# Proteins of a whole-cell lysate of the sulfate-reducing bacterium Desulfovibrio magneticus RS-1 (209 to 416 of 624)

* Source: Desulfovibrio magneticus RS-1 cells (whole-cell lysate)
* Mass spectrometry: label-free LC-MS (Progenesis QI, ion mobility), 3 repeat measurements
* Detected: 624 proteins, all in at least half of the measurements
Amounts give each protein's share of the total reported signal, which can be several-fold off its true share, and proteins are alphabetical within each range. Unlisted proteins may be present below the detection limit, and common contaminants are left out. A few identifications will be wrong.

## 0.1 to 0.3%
id	description
VIMSS7646958	aspS aspartyl-tRNA synthetase (RefSeq)
VIMSS7647114	DMR_01820 hypothetical protein (RefSeq)
VIMSS7647313	serS seryl-tRNA synthetase (RefSeq)
VIMSS7647475	aprB adenylylsulphate reductase alpha subunit (RefSeq)
VIMSS7647480	DMR_05440 hypothetical protein (RefSeq)
VIMSS7648005	pheT phenylalanyl-tRNA synthetase beta chain (RefSeq)
VIMSS7648136	DMR_11950 transcription elongation factor GreA (RefSeq)
VIMSS7648177	rplR 50S ribosomal protein L18 (RefSeq)
VIMSS7648179	rpmD 50S ribosomal protein L30 (RefSeq)
VIMSS7648231	DMR_12900 response regulator receiver protein (RefSeq)
VIMSS7648236	DMR_12950 Fe hydrogenase small subunit (RefSeq)
VIMSS7648622	purE phosphoribosylaminoimidazole carboxylase (RefSeq)
VIMSS7648726	DMR_17780 hypothetical protein (RefSeq)
VIMSS7649190	hisA 1-(5-phosphoribosyl)-5-[(5-phosphoribosylamino) methylideneamino] imidazole-4-carboxamide isomerase (RefSeq)
VIMSS7649191	DMR_22360 hypothetical protein (RefSeq)
VIMSS7649298	DMR_23420 SufBD family protein (RefSeq)
VIMSS7649354	efp elongation factor P (RefSeq)
VIMSS7649544	DMR_25860 sigma 54 modulation protein/ribosomal protein S30EA domain protein (RefSeq)
VIMSS7649625	DMR_26660 hypothetical protein (RefSeq)
VIMSS7649732	glpK glycerol kinase (RefSeq)
VIMSS7650061	DMR_30940 amino acid ABC transporter substrate binding protein precursor (RefSeq)
VIMSS7650473	merA putative mercuric reductase (RefSeq)
VIMSS7650798	DMR_38160 hypothetical protein (RefSeq)
VIMSS7650979	fabG 3-oxoacyl-[acyl-carrier-protein] reductase (RefSeq)
VIMSS7651003	DMR_40200 hypothetical protein (RefSeq)

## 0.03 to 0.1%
gene or accession	description
VIMSS7646932	dnaN DNA polymerase III beta subunit (RefSeq)
VIMSS7646995	hisG ATP phosphoribosyltransferase (RefSeq)
VIMSS7647001	DMR_00700 hypothetical protein (RefSeq)
VIMSS7647014	DMR_00820 hypothetical protein (RefSeq)
VIMSS7647102	DMR_01700 hypothetical protein (RefSeq)
VIMSS7647124	hdrA heterodisulfide reductase subunit A (RefSeq)
VIMSS7647125	DMR_01930 methyl-viologen-reducing hydrogenase delta subunit family protein (RefSeq)
VIMSS7647128	DMR_01960 putative oxidoreductase (RefSeq)
VIMSS7647137	valS valyl-tRNA synthetase (RefSeq)
VIMSS7647154	hemL glutamate-1-semialdehyde 2,1-aminomutase (RefSeq)
VIMSS7647159	
VIMSS7647177	DMR_02450 respiratory-chain NADH dehydrogenase 24 kDa subunit family protein (RefSeq)
VIMSS7647179	nuoF NADH-quinone oxidoreductase chain F (RefSeq)
VIMSS7647180	DMR_02480 Fe hydrogenase (RefSeq)
VIMSS7647193	DMR_02610 hypothetical protein (RefSeq)
VIMSS7647209	DMR_02770 Ech hydrogenase subunit EchE (RefSeq)
VIMSS7647259	purH putative phosphoribosylaminoimidazolecarboxamide formyltransferase (RefSeq)
VIMSS7647318	DMR_03820 hypothetical protein (RefSeq)
VIMSS7647329	DMR_03930 hypothetical protein (RefSeq)
VIMSS7647376	glgP glycogen phosphorylase (RefSeq)
VIMSS7647397	ribB/ribA 3,4-dihydroxy-2-butanone 4-phosphate synthase/GTP cyclohydrolase II (RefSeq)
VIMSS7647461	trpA tryptophan synthase alpha chain (RefSeq)
VIMSS7647477	qmoA quinone-interacting membrane-bound oxidoreductase complex subunit A (RefSeq)
VIMSS7647478	qmoB quinone-interacting membrane-bound oxidoreductase complex subunit B (RefSeq)
VIMSS7647508	dcu anaerobic C4-dicarboxylate transporter (RefSeq)
VIMSS7647509	ttdA L-tartrate dehydratase alpha subunit (RefSeq)
VIMSS7647510	ttdB L-tartrate dehydratase beta subunit (RefSeq)
VIMSS7647597	hgdB (R)-2-hydroxyglutaryl-CoA dehydratase beta-subunit (RefSeq)
VIMSS7647747	hemC porphobilinogen deaminase (RefSeq)
VIMSS7647786	rbr rubrerythrin (RefSeq)
VIMSS7647815	DMR_08750 methyl-accepting chemotaxis protein (RefSeq)
VIMSS7647943	DMR_10030 methyl-accepting chemotaxis protein (RefSeq)
VIMSS7648001	infC translation initiation factor IF-3 (RefSeq)
VIMSS7648015	DMR_10740 putative methyl-accepting chemotaxis protein (RefSeq)
VIMSS7648080	DMR_11390 ABC transporter substrate binding protein precursor (RefSeq)
VIMSS7648096	DMR_11550 hypothetical protein (RefSeq)
VIMSS7648106	folD methylenetetrahydrofolate dehydrogenase/methenyltetrahydrofolate cyclohydrolase (RefSeq)
VIMSS7648161	rplC 50S ribosomal protein L3 (RefSeq)
VIMSS7648169	rpmC 50S ribosomal protein L29 (RefSeq)
VIMSS7648171	rplN 50S ribosomal protein L14 (RefSeq)
VIMSS7648185	rpsK 30S ribosomal protein S11 (RefSeq)
VIMSS7648211	accC acetyl-CoA carboxylase biotin carboxylase subunit (RefSeq)
VIMSS7648220	DMR_12790 response regulator receiver protein (RefSeq)
VIMSS7648230	DMR_12890 putative universal stress protein (RefSeq)
VIMSS7648238	DMR_12970 pyridine nucleotide-disulphide oxidoreductase family protein (RefSeq)
VIMSS7648239	DMR_12980 putative methyltransferase (RefSeq)
VIMSS7648422	oxaA inner membrane protein OxaA (RefSeq)
VIMSS7648423	DMR_14810 hypothetical protein (RefSeq)
VIMSS7648478	rpsI 30S ribosomal protein S9 (RefSeq)
VIMSS7648479	rplM 50S ribosomal protein L13 (RefSeq)
VIMSS7648499	DMR_15560 putative PfpI family peptidase (RefSeq)
VIMSS7648508	DMR_15650 hypothetical protein (RefSeq)
VIMSS7648560	DMR_16160 hypothetical membrane protein (RefSeq)
VIMSS7648564	DMR_16200 methyl-accepting chemotaxis protein (RefSeq)
VIMSS7648611	DMR_16630 putative methyl-accepting chemotaxis protein (RefSeq)
VIMSS7648612	feoA ferrous iron transport protein A (RefSeq)
VIMSS7648614	DMR_16660 hypothetical protein (RefSeq)
VIMSS7648623	purD phosphoribosylamine--glycine ligase (RefSeq)
VIMSS7648625	DMR_16770 methyl-accepting chemotaxis protein (RefSeq)
VIMSS7648647	DMR_16990 putative phenylacetate-coenzyme A ligase (RefSeq)
VIMSS7648668	DMR_17200 LemA family protein (RefSeq)
VIMSS7648703	DMR_17550 hypothetical membrane protein (RefSeq)
VIMSS7648725	acsA acetyl-coenzyme A synthetase (RefSeq)
VIMSS7648731	DMR_17820 hypothetical protein (RefSeq)
VIMSS7648735	DMR_17860 putative universal stress protein (RefSeq)
VIMSS7648737	DMR_17880 2-isopropylmalate synthase/homocitrate synthase family protein (RefSeq)
VIMSS7648740	DMR_17910 hypothetical protein (RefSeq)
VIMSS7648749	xanB mannose-1-phosphate guanylyltransferase/mannose-6-phosphate isomerase (RefSeq)
VIMSS7648751	DMR_18020 molybdopterin oxidoreductase (RefSeq)
VIMSS7648781	tpiA triosephosphate isomerase (RefSeq)
VIMSS7648807	DMR_18570 hypothetical protein (RefSeq)
VIMSS7648838	DMR_18870 hypothetical protein (RefSeq)
VIMSS7648842	DMR_18910 PfkB family protein (RefSeq)
VIMSS7648874	DMR_19220 hypothetical protein (RefSeq)
VIMSS7648919	acs putative acetyl-coenzyme A synthetase (RefSeq)
VIMSS7648957	DMR_20050 iron-sulfur binding protein (RefSeq)
VIMSS7649019	rpsU 30S ribosomal protein S21 (RefSeq)
VIMSS7649026	DMR_20730 hypothetical protein (RefSeq)
VIMSS7649047	DMR_20940 hypothetical protein (RefSeq)
VIMSS7649051	typA GTP-binding protein TypA/BipA (RefSeq)
VIMSS7649055	DMR_21020 sulfite reductase (RefSeq)
VIMSS7649107	DMR_21540 cytochrome c3 (RefSeq)
VIMSS7649145	hypB hydrogenase nickel incorporation protein HypB (RefSeq)
VIMSS7649186	secD protein-export membrane protein SecD (RefSeq)
VIMSS7649189	DMR_22340 putative metal ion binding protein (RefSeq)
VIMSS7649210	proA gamma-glutamyl phosphate reductase (RefSeq)
VIMSS7649264	DMR_23080 DSBA oxidoreductase family protein (RefSeq)
VIMSS7649285	fabD malonyl CoA-acyl carrier protein transacylase (RefSeq)
VIMSS7649286	argS arginyl-tRNA synthetase (RefSeq)
VIMSS7649299	DMR_23430 putative ABC transporter ATP-binding protein (RefSeq)
VIMSS7649348	cheY chemotaxis protein CheY (RefSeq)
VIMSS7649386	DMR_24290 deoxyhypusine synthase-like protein (RefSeq)
VIMSS7649390	ispA geranyltranstransferase (RefSeq)
VIMSS7649393	proS prolyl-tRNA synthetase (RefSeq)
VIMSS7649488	DMR_25300 hypothetical protein (RefSeq)
VIMSS7649491	DMR_25330 methyl-accepting chemotaxis protein (RefSeq)
VIMSS7649521	DMR_25630 putative methyl-accepting chemotaxis protein (RefSeq)
VIMSS7649532	ftsH cell division protein FtsH (RefSeq)
VIMSS7649543	DMR_25850 putative phosphotransferase system nitrogen regulatory IIA component (RefSeq)
VIMSS7649547	pyrG CTP synthase (RefSeq)
VIMSS7649548	purQ phosphoribosylformylglycinamidine synthase (RefSeq)
VIMSS7649573	DMR_26140 hypothetical protein (RefSeq)
VIMSS7649609	DMR_26500 putative methyl-accepting chemotaxis protein (RefSeq)
VIMSS7649638	gmd GDP-mannose 4,6-dehydratase (RefSeq)
VIMSS7649653	DMR_26940 putative NADH dehydrogenase (RefSeq)
VIMSS7649668	hflK putative HflK protein (RefSeq)
VIMSS7649707	DMR_27480 putative citrate synthase (RefSeq)
VIMSS7649737	nuoD NADH-quinone oxidoreductase chain D (RefSeq)
VIMSS7649743	DMR_27840 putative oxidoreductase (RefSeq)
VIMSS7649764	DMR_28050 efflux system protein (RefSeq)
VIMSS7649769	DMR_28100 putative pyruvate carboxylase (RefSeq)
VIMSS7649775	clpX ATP-dependent Clp protease ATP-binding subunit ClpX (RefSeq)
VIMSS7649820	rmlB dTDP-glucose 4,6-dehydratase (RefSeq)
VIMSS7649840	DMR_28800 GAF domain protein (RefSeq)
VIMSS7649855	DMR_28950 putative methyl-accepting chemotaxis protein (RefSeq)
VIMSS7649910	rho transcription termination factor Rho (RefSeq)
VIMSS7649958	DMR_29920 hypothetical protein (RefSeq)
VIMSS7650042	DMR_30740 hypothetical protein (RefSeq)
VIMSS7650085	rplJ 50S ribosomal protein L10 (RefSeq)
VIMSS7650088	nusG transcription antitermination protein NusG (RefSeq)
VIMSS7650112	gatB aspartyl/glutamyl-tRNA(Asn/Gln) amidotransferase subunit B (RefSeq)
VIMSS7650119	DMR_31470 hypothetical protein (RefSeq)
VIMSS7650132	nusA transcription elongation protein NusA (RefSeq)
VIMSS7650150	gcvH glycine cleavage system H protein (RefSeq)
VIMSS7650151	gcvPA glycine dehydrogenase [decarboxylating] subunit 1 (RefSeq)
VIMSS7650264	DMR_32900 hypothetical protein (RefSeq)
VIMSS7650297	ftsA cell division protein FtsA (RefSeq)
VIMSS7650321	DMR_33470 hypothetical protein (RefSeq)
VIMSS7650386	DMR_34110 hypothetical protein (RefSeq)
VIMSS7650406	ttdB L-tartrate dehydratase beta subunit (RefSeq)
VIMSS7650445	DMR_34690 hypothetical protein (RefSeq)
VIMSS7650450	DMR_34740 aminotransferase (RefSeq)
VIMSS7650476	DMR_35000 2-hydroxy-3-oxopropionate reductase (RefSeq)
VIMSS7650484	DMR_35080 hypothetical protein (RefSeq)
VIMSS7650558	IspB octaprenyl-diphosphate synthase (RefSeq)
VIMSS7650559	purL phosphoribosylformylglycinamidine synthase (RefSeq)
VIMSS7650732	purT phosphoribosylglycinamide formyltransferase (RefSeq)
VIMSS7650764	DMR_37820 putative ABC transporter substrate binding protein (RefSeq)
VIMSS7650768	DMR_37860 methyl-accepting chemotaxis protein (RefSeq)
VIMSS7650781	DMR_37990 hypothetical protein (RefSeq)
VIMSS7650791	DMR_38090 aminotransferase (RefSeq)
VIMSS7650820	hslU ATP-dependent hsl protease ATP-binding subunit HslU (RefSeq)
VIMSS7650822	DMR_38400 flavodoxin-like fold family protein (RefSeq)
VIMSS7650826	DMR_38440 hypothetical protein (RefSeq)
VIMSS7650834	lysS lysyl-tRNA synthetase (RefSeq)
VIMSS7650846	DMR_38630 iron-sulfur binding protein (RefSeq)
VIMSS7650871	DMR_38880 putative phosphate binding protein (RefSeq)
VIMSS7650880	DMR_38970 putative ABC transporter substrate binding protein precursor (RefSeq)
VIMSS7650886	DMR_39030 putative NADH dehydrogenase (RefSeq)
VIMSS7650912	DMR_39290 methyl-accepting chemotaxis protein (RefSeq)
VIMSS7650919	argJ glutamate N-acetyltransferase/amino-acid acetyltransferase (RefSeq)
VIMSS7650943	DMR_39600 hypothetical protein (RefSeq)
VIMSS7650953	rplU 50S ribosomal protein L21 (RefSeq)
VIMSS7650954	rpmA 50S ribosomal protein L27 (RefSeq)
VIMSS7650974	rpmB 50S ribosomal protein L28 (RefSeq)
VIMSS7650988	DMR_40050 response regulator receiver protein (RefSeq)
VIMSS7651002	DMR_40190 hypothetical protein (RefSeq)
VIMSS7651043	DMR_40600 hypothetical protein (RefSeq)
VIMSS7651119	DMR_41360 hypothetical protein (RefSeq)
VIMSS7651237	DMR_42520 hypothetical protein (RefSeq)
VIMSS7651256	DMR_42710 iron-sulfur binding protein (RefSeq)
VIMSS7651258	DMR_42730 electron transfer flavoprotein beta-subunit domain protein (RefSeq)
VIMSS7651272	kbl 2-amino-3-ketobutyrate coenzyme A (RefSeq)
VIMSS7651295	DMR_43100 peptidase M16C family protein (RefSeq)
VIMSS7651376	DMR_43910 hypothetical protein (RefSeq)
VIMSS7651392	DMR_44070 uroporphyrin-III C-methyltransferase/uroporphyrinogen-III synthase family protein (RefSeq)
VIMSS7651397	DMR_44120 hypothetical protein (RefSeq)
VIMSS7651440	DMR_44550 hypothetical protein (RefSeq)
VIMSS7651478	DMR_44930 hypothetical protein (RefSeq)
VIMSS7651485	purH putative IMP cyclohydrolase (RefSeq)
VIMSS7651506	DMR_45210 putative zinc resistance-associated protein precursor (RefSeq)
VIMSS7651530	DMR_45440 hypothetical protein (RefSeq)
VIMSS7651580	DMR_45940 two-component sensor histidine kinase (RefSeq)
VIMSS7651611	pyrE orotate phosphoribosyltransferase (RefSeq)
VIMSS7651615	DMR_46290 hypothetical protein (RefSeq)

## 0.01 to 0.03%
gene or accession	protein
VIMSS7647439	DMR_05030 putative GTP-binding protein (RefSeq)
VIMSS7648172	rplX 50S ribosomal protein L24 (RefSeq)
VIMSS7648969	asnS asparaginyl-tRNA synthetase (RefSeq)
VIMSS7649010	DMR_20580 hypothetical protein (RefSeq)
VIMSS7649159	purC phosphoribosylaminoimidazole-succinocarboxamide synthase (RefSeq)
VIMSS7649255	DMR_22990 putative lipoprotein (RefSeq)
VIMSS7651251	DMR_42660 hypothetical protein (RefSeq)
VIMSS7651450	lon ATP-dependent protease La (RefSeq)